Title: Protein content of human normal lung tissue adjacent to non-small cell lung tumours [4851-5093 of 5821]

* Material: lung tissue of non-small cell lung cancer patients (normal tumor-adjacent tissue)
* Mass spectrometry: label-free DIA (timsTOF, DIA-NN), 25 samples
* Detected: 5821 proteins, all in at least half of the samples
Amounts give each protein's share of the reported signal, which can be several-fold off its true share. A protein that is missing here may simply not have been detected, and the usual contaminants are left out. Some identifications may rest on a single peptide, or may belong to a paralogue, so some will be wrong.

4851. DTNBP1, Dysbindin: 6.7 ppm, detected in 24 of 25
4852. WIPF2, WAS/WASL-interacting protein family member 2: 6.7 ppm, detected in 23 of 25
4853. ISCA1, Iron-sulfur cluster assembly 1 homolog, mitochondrial: 6.7 ppm, detected in 20 of 25
4854. FYB1, FYN-binding protein 1: 6.7 ppm, detected in 24 of 25
4855. PTGR3, Prostaglandin reductase 3: 6.7 ppm, detected in 17 of 25
4856. MCM6, DNA replication licensing factor MCM6: 6.6 ppm, detected in 23 of 25
4857. SAMD9L, Sterile alpha motif domain-containing protein 9-like: 6.6 ppm, detected in 23 of 25
4858. ARHGAP31, Rho GTPase-activating protein 31: 6.6 ppm, detected in 24 of 25
4859. SFT2D3, Vesicle transport protein SFT2C: 6.6 ppm, detected in 23 of 25
4860. KIF1B, Kinesin-like protein KIF1B: 6.6 ppm, detected in 24 of 25
4861. UEVLD, Ubiquitin-conjugating enzyme E2 variant 3: 6.6 ppm, detected in 23 of 25
4862. TBRG4, FAST kinase domain-containing protein 4: 6.6 ppm, detected in 22 of 25
4863. POLR3C, DNA-directed RNA polymerase III subunit RPC3: 6.6 ppm, detected in 22 of 25
4864. SRPX2, Sushi repeat-containing protein SRPX2: 6.6 ppm, detected in 17 of 25
4865. THNSL1, Threonine synthase-like 1: 6.6 ppm, detected in 24 of 25
4866. DNAJB12, DnaJ homolog subfamily B member 12: 6.6 ppm, detected in 24 of 25
4867. NMNAT3, Nicotinamide/nicotinic acid mononucleotide adenylyltransferase 3: 6.5 ppm, detected in 22 of 25
4868. WDR26, WD repeat-containing protein 26: 6.5 ppm
4869. RNF20, E3 ubiquitin-protein ligase BRE1A: 6.5 ppm
4870. PPP1R14A, Protein phosphatase 1 regulatory subunit 14A: 6.5 ppm, detected in 24 of 25
4871. RNF123, E3 ubiquitin-protein ligase RNF123: 6.5 ppm, detected in 16 of 25
4872. ASCC1, Activating signal cointegrator 1 complex subunit 1: 6.5 ppm, detected in 20 of 25
4873. PRSS23, Serine protease 23: 6.5 ppm, detected in 19 of 25
4874. SIRT3, NAD-dependent protein deacetylase sirtuin-3, mitochondrial: 6.5 ppm, detected in 22 of 25
4875. TRIM3, Tripartite motif-containing protein 3: 6.5 ppm, detected in 23 of 25
4876. SP110, Sp110 nuclear body protein: 6.5 ppm, detected in 22 of 25
4877. LYAR, Cell growth-regulating nucleolar protein: 6.5 ppm, detected in 24 of 25
4878. CCDC90B, Coiled-coil domain-containing protein 90B, mitochondrial: 6.5 ppm, detected in 24 of 25
4879. SPAST, Spastin: 6.5 ppm, detected in 21 of 25
4880. WDR48, WD repeat-containing protein 48: 6.5 ppm, detected in 22 of 25
4881. UBXN7, UBX domain-containing protein 7: 6.5 ppm, detected in 23 of 25
4882. PIGK, GPI-anchor transamidase: 6.5 ppm, detected in 19 of 25
4883. PPIP5K2/PPIP5K1, Inositol hexakisphosphate and diphosphoinositol-pentakisphosphate kinase 2: 6.5 ppm, detected in 22 of 25
4884. ELAC2, Zinc phosphodiesterase ELAC protein 2: 6.5 ppm, detected in 24 of 25
4885. NAT14, Probable N-acetyltransferase 14: 6.5 ppm, detected in 23 of 25
4886. GAMT, Guanidinoacetate N-methyltransferase: 6.4 ppm, detected in 19 of 25
4887. PPCDC, Phosphopantothenoylcysteine decarboxylase: 6.4 ppm, detected in 16 of 25
4888. TRRAP, Transformation/transcription domain-associated protein: 6.4 ppm, detected in 23 of 25
4889. BRIX1, Ribosome biogenesis protein BRX1 homolog: 6.4 ppm, detected in 13 of 25
4890. ABCB10, ATP-binding cassette sub-family B member 10, mitochondrial: 6.4 ppm, detected in 21 of 25
4891. CNBP, CCHC-type zinc finger nucleic acid binding protein: 6.4 ppm, detected in 22 of 25
4892. KIRREL1, Kin of IRRE-like protein 1: 6.4 ppm, detected in 24 of 25
4893. TMEM126B, Complex I assembly factor TMEM126B, mitochondrial: 6.4 ppm
4894. TAF9/TAF9B, Transcription initiation factor TFIID subunit 9: 6.4 ppm, detected in 19 of 25
4895. TOM1L1, TOM1-like protein 1: 6.4 ppm, detected in 21 of 25
4896. ATP6V0A2, V-type proton ATPase 116 kDa subunit a 2: 6.4 ppm, detected in 22 of 25
4897. ARHGAP27, Rho GTPase-activating protein 27: 6.4 ppm, detected in 24 of 25
4898. SLC12A7, Solute carrier family 12 member 7: 6.4 ppm, detected in 24 of 25
4899. NOP16, Nucleolar protein 16: 6.4 ppm, detected in 20 of 25
4900. MAN1A1, Mannosyl-oligosaccharide 1,2-alpha-mannosidase IA: 6.4 ppm, detected in 22 of 25
4901. ARHGEF15, Rho guanine nucleotide exchange factor 15: 6.4 ppm, detected in 24 of 25
4902. NBEAL2, Neurobeachin-like protein 2: 6.4 ppm
4903. MYO5A, Unconventional myosin-Va: 6.4 ppm, detected in 24 of 25
4904. SSBP4, Single-stranded DNA-binding protein 4: 6.4 ppm, detected in 21 of 25
4905. SMAD1/SMAD5, Mothers against decapentaplegic homolog 1: 6.3 ppm, detected in 16 of 25
4906. ELF1, ETS-related transcription factor Elf-1: 6.3 ppm, detected in 21 of 25
4907. IGLV1-36, Immunoglobulin lambda variable 1-36: 6.3 ppm, detected in 15 of 25
4908. FAM118B, Protein FAM118B: 6.3 ppm, detected in 19 of 25
4909. SUMF1, Formylglycine-generating enzyme: 6.3 ppm
4910. FPGT, Fucose-1-phosphate guanylyltransferase: 6.3 ppm, detected in 22 of 25
4911. CHRDL1, Chordin-like protein 1: 6.3 ppm, detected in 17 of 25
4912. EPHB4, Ephrin type-B receptor 4: 6.3 ppm, detected in 22 of 25
4913. FES, Tyrosine-protein kinase Fes/Fps: 6.3 ppm, detected in 21 of 25
4914. DMAP1, DNA methyltransferase 1-associated protein 1: 6.3 ppm, detected in 24 of 25
4915. SHBG, Sex hormone-binding globulin: 6.3 ppm, detected in 24 of 25
4916. MAP4K5, Mitogen-activated protein kinase kinase kinase kinase 5: 6.3 ppm, detected in 20 of 25
4917. MAP3K6, Mitogen-activated protein kinase kinase kinase 6: 6.2 ppm, detected in 24 of 25
4918. CLUH, Clustered mitochondria protein homolog: 6.2 ppm, detected in 23 of 25
4919. ATXN3, Ataxin-3: 6.2 ppm
4920. TPRN, Taperin: 6.2 ppm
4921. MCM4, DNA replication licensing factor MCM4: 6.2 ppm, detected in 18 of 25
4922. ANTXR2, Anthrax toxin receptor 2: 6.2 ppm, detected in 23 of 25
4923. NF2, Merlin: 6.2 ppm
4924. TMEM181, Transmembrane protein 181: 6.2 ppm, detected in 21 of 25
4925. RRP1B, Ribosomal RNA processing protein 1 homolog B: 6.2 ppm, detected in 21 of 25
4926. HSF1, Heat shock factor protein 1: 6.2 ppm
4927. MARCHF5, E3 ubiquitin-protein ligase MARCHF5: 6.2 ppm, detected in 20 of 25
4928. SNX8, Sorting nexin-8: 6.2 ppm
4929. COL4A1, Collagen alpha-1(IV) chain: 6.2 ppm, detected in 24 of 25
4930. CCDC51, Mitochondrial potassium channel: 6.2 ppm, detected in 21 of 25
4931. CD48, CD48 antigen: 6.2 ppm
4932. CHD1L, Chromodomain-helicase-DNA-binding protein 1-like: 6.2 ppm, detected in 18 of 25
4933. GRN, Progranulin: 6.2 ppm, detected in 22 of 25
4934. PRRC2C, Protein PRRC2C: 6.2 ppm, detected in 24 of 25
4935. SERPINE2, Glia-derived nexin: 6.1 ppm, detected in 23 of 25
4936. CDC40, Pre-mRNA-processing factor 17: 6.1 ppm, detected in 23 of 25
4937. FCGBP, IgGFc-binding protein: 6.1 ppm, detected in 14 of 25
4938. NOL9, Polynucleotide 5'-hydroxyl-kinase NOL9: 6.1 ppm, detected in 20 of 25
4939. MORC3, MORC family CW-type zinc finger protein 3: 6.1 ppm, detected in 21 of 25
4940. OAS1, 2'-5'-oligoadenylate synthase 1: 6.1 ppm, detected in 16 of 25
4941. UBL3, Ubiquitin-like protein 3: 6.1 ppm, detected in 20 of 25
4942. COPZ2, Coatomer subunit zeta-2: 6.1 ppm, detected in 23 of 25
4943. MRPL50, Large ribosomal subunit protein mL50: 6.1 ppm, detected in 18 of 25
4944. AACS, Acetoacetyl-CoA synthetase: 6.1 ppm, detected in 21 of 25
4945. TRABD, TraB domain-containing protein: 6.1 ppm, detected in 22 of 25
4946. DHX16, Pre-mRNA-splicing factor ATP-dependent RNA helicase DHX16: 6.1 ppm, detected in 24 of 25
4947. ANAPC7, Anaphase-promoting complex subunit 7: 6.1 ppm, detected in 24 of 25
4948. TRIAP1, TP53-regulated inhibitor of apoptosis 1: 6.1 ppm, detected in 24 of 25
4949. MROH1, Maestro heat-like repeat-containing protein family member 1: 6.1 ppm, detected in 24 of 25
4950. PTPRK, Receptor-type tyrosine-protein phosphatase kappa: 6.1 ppm, detected in 18 of 25
4951. GATC, Glutamyl-tRNA(Gln) amidotransferase subunit C, mitochondrial: 6 ppm, detected in 22 of 25
4952. ITFG1, T-cell immunomodulatory protein: 6 ppm, detected in 23 of 25
4953. SRXN1, Sulfiredoxin-1: 6 ppm, detected in 23 of 25
4954. DNAJC21, DnaJ homolog subfamily C member 21: 6 ppm, detected in 22 of 25
4955. IRAG1, Inositol 1,4,5-triphosphate receptor associated 1: 6 ppm, detected in 24 of 25
4956. PDK1, [Pyruvate dehydrogenase (acetyl-transferring)] kinase isozyme 1, mitochondrial: 6 ppm, detected in 14 of 25
4957. AFAP1L2, Actin filament-associated protein 1-like 2: 6 ppm, detected in 23 of 25
4958. TOR1B, Torsin-1B: 6 ppm, detected in 13 of 25
4959. FDX2, Ferredoxin-2, mitochondrial: 6 ppm, detected in 20 of 25
4960. SPATA20, Spermatogenesis-associated protein 20: 6 ppm, detected in 23 of 25
4961. DCTPP1, dCTP pyrophosphatase 1: 6 ppm, detected in 15 of 25
4962. LPGAT1, Acyl-CoA:lysophosphatidylglycerol acyltransferase 1: 5.9 ppm, detected in 22 of 25
4963. LIMD2, LIM domain-containing protein 2: 5.9 ppm, detected in 21 of 25
4964. CLP1, Polyribonucleotide 5'-hydroxyl-kinase Clp1: 5.9 ppm, detected in 23 of 25
4965. MRPL48, Large ribosomal subunit protein mL48: 5.9 ppm, detected in 20 of 25
4966. TMEM243, Transmembrane protein 243: 5.9 ppm, detected in 20 of 25
4967. GNPNAT1, Glucosamine 6-phosphate N-acetyltransferase: 5.9 ppm
4968. FSTL1, Follistatin-related protein 1: 5.9 ppm, detected in 23 of 25
4969. GAS6, Growth arrest-specific protein 6: 5.9 ppm, detected in 23 of 25
4970. PHC2, Polyhomeotic-like protein 2: 5.9 ppm, detected in 20 of 25
4971. SCOC, Short coiled-coil protein: 5.9 ppm, detected in 19 of 25
4972. TRAF3IP3, TRAF3-interacting JNK-activating modulator: 5.9 ppm, detected in 24 of 25
4973. PLXNA1, Plexin-A1: 5.9 ppm, detected in 22 of 25
4974. LRSAM1, E3 ubiquitin-protein ligase LRSAM1: 5.9 ppm
4975. HAT1, Histone acetyltransferase type B catalytic subunit: 5.9 ppm, detected in 24 of 25
4976. COA7, Cytochrome c oxidase assembly factor 7: 5.9 ppm, detected in 18 of 25
4977. COL16A1, Collagen alpha-1(XVI) chain: 5.9 ppm, detected in 20 of 25
4978. MLST8, Target of rapamycin complex subunit LST8: 5.8 ppm
4979. EXOC6, Exocyst complex component 6: 5.8 ppm, detected in 20 of 25
4980. ARL5B/ARL5A, ADP-ribosylation factor-like protein 5B: 5.8 ppm, detected in 18 of 25
4981. SLC9A1, Sodium/hydrogen exchanger 1: 5.8 ppm
4982. SLC66A3, Solute carrier family 66 member 3: 5.8 ppm, detected in 21 of 25
4983. APOC4, Apolipoprotein C-IV: 5.8 ppm, detected in 16 of 25
4984. DTNA, Dystrobrevin alpha: 5.8 ppm, detected in 20 of 25
4985. BSDC1, BSD domain-containing protein 1: 5.8 ppm, detected in 23 of 25
4986. AFG2B, ATPase family gene 2 protein homolog B: 5.8 ppm, detected in 22 of 25
4987. ELOVL1, Very long chain fatty acid elongase 1: 5.8 ppm
4988. ELP2, Elongator complex protein 2: 5.8 ppm, detected in 22 of 25
4989. USP4, Ubiquitin carboxyl-terminal hydrolase 4: 5.8 ppm, detected in 22 of 25
4990. FAM98A, Protein FAM98A: 5.8 ppm, detected in 22 of 25
4991. VPS37C, Vacuolar protein sorting-associated protein 37C: 5.7 ppm, detected in 24 of 25
4992. WTAP, Pre-mRNA-splicing regulator WTAP: 5.7 ppm
4993. AGO1, Protein argonaute-1: 5.7 ppm, detected in 21 of 25
4994. SDK1, Protein sidekick-1: 5.7 ppm, detected in 15 of 25
4995. ARMH3, Armadillo-like helical domain-containing protein 3: 5.7 ppm
4996. GDPD1, Lysophospholipase D GDPD1: 5.7 ppm, detected in 15 of 25
4997. TYROBP, TYRO protein tyrosine kinase-binding protein: 5.7 ppm, detected in 23 of 25
4998. CA13, Carbonic anhydrase 13: 5.7 ppm, detected in 16 of 25
4999. GATAD2B, Transcriptional repressor p66-beta: 5.7 ppm
5000. PHF6, PHD finger protein 6: 5.7 ppm, detected in 22 of 25
5001. CHUK, Inhibitor of nuclear factor kappa-B kinase subunit alpha: 5.7 ppm, detected in 24 of 25
5002. PHLDB2, Pleckstrin homology-like domain family B member 2: 5.7 ppm, detected in 23 of 25
5003. SPECC1, Cytospin-B: 5.6 ppm, detected in 14 of 25
5004. OGFOD3, 2-oxoglutarate and iron-dependent oxygenase domain-containing protein 3: 5.6 ppm, detected in 17 of 25
5005. MRPS12, Small ribosomal subunit protein uS12m: 5.6 ppm, detected in 16 of 25
5006. STRBP, Spermatid perinuclear RNA-binding protein: 5.6 ppm, detected in 19 of 25
5007. CHMP7, Charged multivesicular body protein 7: 5.6 ppm, detected in 24 of 25
5008. KLC2, Kinesin light chain 2: 5.6 ppm, detected in 21 of 25
5009. UTP3, Something about silencing protein 10: 5.6 ppm, detected in 22 of 25
5010. SPATA18, Mitochondria-eating protein: 5.6 ppm, detected in 14 of 25
5011. RCSD1, CapZ-interacting protein: 5.6 ppm, detected in 24 of 25
5012. MBD1, Methyl-CpG-binding domain protein 1: 5.6 ppm
5013. CRADD, Death domain-containing protein CRADD: 5.6 ppm, detected in 21 of 25
5014. ANAPC1, Anaphase-promoting complex subunit 1: 5.6 ppm, detected in 20 of 25
5015. UNK, RING finger protein unkempt homolog: 5.6 ppm
5016. TMPPE, Transmembrane protein with metallophosphoesterase domain: 5.6 ppm, detected in 20 of 25
5017. NDUFA4L2, NADH dehydrogenase [ubiquinone] 1 alpha subcomplex subunit 4-like 2: 5.6 ppm, detected in 23 of 25
5018. F11, Coagulation factor XI: 5.5 ppm, detected in 15 of 25
5019. FAM91A1, Protein FAM91A1: 5.5 ppm, detected in 21 of 25
5020. PARD3, Partitioning defective 3 homolog: 5.5 ppm
5021. CDC23, Cell division cycle protein 23 homolog: 5.5 ppm, detected in 18 of 25
5022. MDK, Midkine: 5.5 ppm, detected in 16 of 25
5023. MYL4, Myosin light chain 4: 5.5 ppm, detected in 19 of 25
5024. RBM27, RNA-binding protein 27: 5.5 ppm, detected in 23 of 25
5025. HSP90AA4P, Putative heat shock protein HSP 90-alpha A4: 5.5 ppm, detected in 21 of 25
5026. RICTOR, Rapamycin-insensitive companion of mTOR: 5.5 ppm, detected in 22 of 25
5027. GFER, FAD-linked sulfhydryl oxidase ALR: 5.5 ppm, detected in 17 of 25
5028. PRKD2, Serine/threonine-protein kinase D2: 5.5 ppm, detected in 21 of 25
5029. PHF3, PHD finger protein 3: 5.5 ppm, detected in 20 of 25
5030. NCDN, Neurochondrin: 5.5 ppm, detected in 21 of 25
5031. CLSTN1, Calsyntenin-1: 5.4 ppm, detected in 20 of 25
5032. VPS37A, Vacuolar protein sorting-associated protein 37A: 5.4 ppm, detected in 24 of 25
5033. TAOK2, Serine/threonine-protein kinase TAO2: 5.4 ppm, detected in 22 of 25
5034. MRPL34, Large ribosomal subunit protein bL34m: 5.4 ppm, detected in 20 of 25
5035. MRPL28, Large ribosomal subunit protein bL28m: 5.4 ppm, detected in 23 of 25
5036. RRM1, Ribonucleoside-diphosphate reductase large subunit: 5.4 ppm, detected in 23 of 25
5037. HLA-DMA, HLA class II histocompatibility antigen, DM alpha chain: 5.4 ppm, detected in 16 of 25
5038. FBXO3, F-box only protein 3: 5.4 ppm, detected in 20 of 25
5039. BIRC6, Dual E2 ubiquitin-conjugating enzyme/E3 ubiquitin-protein ligase BIRC6: 5.4 ppm, detected in 22 of 25
5040. CD40, Tumor necrosis factor receptor superfamily member 5: 5.4 ppm, detected in 19 of 25
5041. ARHGAP9, Rho GTPase-activating protein 9: 5.4 ppm, detected in 23 of 25
5042. MAGI3, Membrane-associated guanylate kinase, WW and PDZ domain-containing protein 3: 5.4 ppm, detected in 17 of 25
5043. ECHDC2, Enoyl-CoA hydratase domain-containing protein 2, mitochondrial: 5.4 ppm, detected in 17 of 25
5044. IGFBP3, Insulin-like growth factor-binding protein 3: 5.4 ppm
5045. TRIO, Triple functional domain protein: 5.4 ppm, detected in 21 of 25
5046. SUMO2, Small ubiquitin-related modifier 2: 5.4 ppm
5047. GTF2A1, Transcription initiation factor IIA subunit 1: 5.4 ppm, detected in 16 of 25
5048. HS2ST1, Heparan sulfate 2-O-sulfotransferase 1: 5.4 ppm, detected in 22 of 25
5049. MTUS1, Microtubule-associated tumor suppressor 1: 5.4 ppm, detected in 24 of 25
5050. ABCB8, Mitochondrial potassium channel ATP-binding subunit: 5.4 ppm, detected in 18 of 25
5051. MID1, E3 ubiquitin-protein ligase Midline-1: 5.4 ppm, detected in 16 of 25
5052. WDR3, WD repeat-containing protein 3: 5.4 ppm, detected in 21 of 25
5053. IRAK4, Interleukin-1 receptor-associated kinase 4: 5.4 ppm, detected in 22 of 25
5054. PNPLA8, Calcium-independent phospholipase A2-gamma: 5.3 ppm, detected in 14 of 25
5055. PIH1D1, PIH1 domain-containing protein 1: 5.3 ppm, detected in 19 of 25
5056. PLIN2, Perilipin-2: 5.3 ppm, detected in 18 of 25
5057. NMRK1, Nicotinamide riboside kinase 1: 5.3 ppm, detected in 17 of 25
5058. PNKP, Bifunctional polynucleotide phosphatase/kinase: 5.3 ppm
5059. PSAT1, Phosphoserine aminotransferase: 5.3 ppm, detected in 16 of 25
5060. AHCTF1, Protein ELYS: 5.3 ppm
5061. TMEM209, Transmembrane protein 209: 5.3 ppm, detected in 20 of 25
5062. GADD45GIP1, Large ribosomal subunit protein mL64: 5.3 ppm, detected in 19 of 25
5063. COA5, Cytochrome c oxidase assembly factor 5: 5.3 ppm, detected in 15 of 25
5064. NOC3L, Nucleolar complex protein 3 homolog: 5.3 ppm, detected in 21 of 25
5065. MTIF2, Translation initiation factor IF-2, mitochondrial: 5.2 ppm, detected in 18 of 25
5066. PPP1R10, Serine/threonine-protein phosphatase 1 regulatory subunit 10: 5.2 ppm, detected in 18 of 25
5067. ESRP1/ESRP2, Epithelial splicing regulatory protein 1: 5.2 ppm, detected in 22 of 25
5068. MAN1B1, Endoplasmic reticulum mannosyl-oligosaccharide 1,2-alpha-mannosidase: 5.2 ppm, detected in 20 of 25
5069. FBXO2, F-box only protein 2: 5.2 ppm, detected in 21 of 25
5070. SMN1, Survival motor neuron protein: 5.2 ppm, detected in 22 of 25
5071. TCP11L1, T-complex protein 11-like protein 1: 5.2 ppm, detected in 22 of 25
5072. EPS8L1, Epidermal growth factor receptor kinase substrate 8-like protein 1: 5.2 ppm, detected in 22 of 25
5073. RARS2, Probable arginine--tRNA ligase, mitochondrial: 5.2 ppm, detected in 24 of 25
5074. SREK1, Splicing regulatory glutamine/lysine-rich protein 1: 5.2 ppm, detected in 21 of 25
5075. PRPF38B, Pre-mRNA-splicing factor 38B: 5.2 ppm, detected in 17 of 25
5076. LDLRAP1, Low density lipoprotein receptor adapter protein 1: 5.2 ppm, detected in 24 of 25
5077. CD84, SLAM family member 5: 5.2 ppm, detected in 23 of 25
5078. PDE4DIP, Myomegalin: 5.2 ppm, detected in 19 of 25
5079. TRIM32, E3 ubiquitin-protein ligase TRIM32: 5.1 ppm, detected in 19 of 25
5080. SAP30BP, SAP30-binding protein: 5.1 ppm, detected in 19 of 25
5081. NARS2, Asparaginyl-tRNA synthetase: 5.1 ppm, detected in 22 of 25
5082. ITCH, E3 ubiquitin-protein ligase Itchy homolog: 5.1 ppm, detected in 24 of 25
5083. BET1L, BET1-like protein: 5.1 ppm, detected in 22 of 25
5084. GON7, EKC/KEOPS complex subunit GON7: 5.1 ppm, detected in 24 of 25
5085. RBPJ, Recombining binding protein suppressor of hairless: 5.1 ppm, detected in 24 of 25
5086. TPD52L1, Tumor protein D53: 5.1 ppm, detected in 19 of 25
5087. UBE4B, Ubiquitin conjugation factor E4 B: 5.1 ppm, detected in 23 of 25
5088. DDX19B, ATP-dependent RNA helicase DDX19B: 5.1 ppm, detected in 13 of 25
5089. MTIF3, Translation initiation factor IF-3, mitochondrial: 5.1 ppm, detected in 19 of 25
5090. MICALL1, MICAL-like protein 1: 5.1 ppm, detected in 23 of 25
5091. MFSD6, Major facilitator superfamily domain-containing protein 6: 5.1 ppm, detected in 23 of 25
5092. CANT1, Soluble calcium-activated nucleotidase 1: 5.1 ppm, detected in 23 of 25
5093. ARID1B, AT-rich interactive domain-containing protein 1B: 5 ppm